**Equus caballus SCRN1 Secernin 1**

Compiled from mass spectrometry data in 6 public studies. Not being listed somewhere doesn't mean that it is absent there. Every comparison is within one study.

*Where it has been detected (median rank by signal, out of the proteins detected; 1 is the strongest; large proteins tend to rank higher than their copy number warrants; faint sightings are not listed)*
• dental pulp | #270 of 880 (1 study)
• left atrium | #890 of 3100 (3 studies, 860 to 1300)
• common digital extensor tendon | #1100 of 3800 (1 study)
• right atrium | #1100 of 3900 (2 studies, 920 to 1300)
• myofibroblasts | #1100 of 3200 (1 study)
• left ventricle | #1200 of 3600 (2 studies, 870 to 1600)
• superficial digital flexor tendon | #1500 of 4600 (1 study)
• right ventricle | #1700 of 4600 (1 study)
• deep digital flexor tendon | #1800 of 3900 (1 study)

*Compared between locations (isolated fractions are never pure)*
• deep digital flexor tendon vs common digital extensor tendon — Equus caballus — 2.2-fold lower (n=19)